SRF7 – Protein STRUBBELIG-RECEPTOR FAMILY 7, Arabidopsis thaliana [Q9LUL4]

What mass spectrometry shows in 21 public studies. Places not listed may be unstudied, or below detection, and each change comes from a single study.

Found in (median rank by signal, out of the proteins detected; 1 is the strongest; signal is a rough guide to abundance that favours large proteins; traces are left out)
* seedling [#2500 of 5800 (5 studies, 1700 to 4000)]
* whole plant [#3300 of 7300 (2 studies, 2600 to 3900)]
* root [#4600 of 6600 (5 studies, 2600 to 5300)]
* seed [#5200 of 7800 (1 study)]

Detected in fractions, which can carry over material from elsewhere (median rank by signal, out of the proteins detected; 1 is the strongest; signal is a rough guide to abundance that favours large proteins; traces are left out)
* root, plasma membrane [#190 of 4800 (1 study)]
* cultured cells, clathrin-coated vesicles [#660 of 3400 (1 study)]
* leaf apoplast, apoplastic fluid (Arabidopsis thaliana with Albugo candida) [#600 of 2000 (1 study)]
* seed, polysomes [#1500 of 5300 (1 study)]

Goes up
* whole seedlings of Arabidopsis thaliana Col-0 grown 3 days in the dark; 24 h white light vs 0 h (etiolated): 1.7-fold (n=3)
* Arabidopsis thaliana Col-0 plants; nitrogen starvation vs control with nitrogen: 3.2-fold (n=4)
* Arabidopsis thaliana plants; nitrogen starvation vs control with nitrogen, in atg5 knockout: 2.6-fold (n=4)

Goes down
* seeds of Arabidopsis thaliana accession Col-0; imbibed (48 h) vs freshly harvested seeds, polysomal fraction: 4-fold (n=3)

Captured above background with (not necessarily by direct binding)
* streptavidin pull-downs from roots of Arabidopsis thaliana seedlings fed biotin; CASP1-TurboID vs cytosolic TurboID: quantified only in CASP1-TurboID (n=3)
* streptavidin pull-downs from 5-day-old Arabidopsis thaliana whole seedlings; TurboID-YFP-LTI6b pull-down vs no-bait background control, in Col-0: quantified only in Col-0 LTI6b bait (n=3)
* streptavidin pull-downs from biotin-treated Col-0 seedlings expressing TurboID-YFP-LTI6b vs streptavidin pull-downs from biotin-treated Col-0 seedlings without TurboID construct; TurboID-YFP-LTI6b pull-down vs untagged Col-0 background: quantified only in LTI6b in Col-0 (n=3)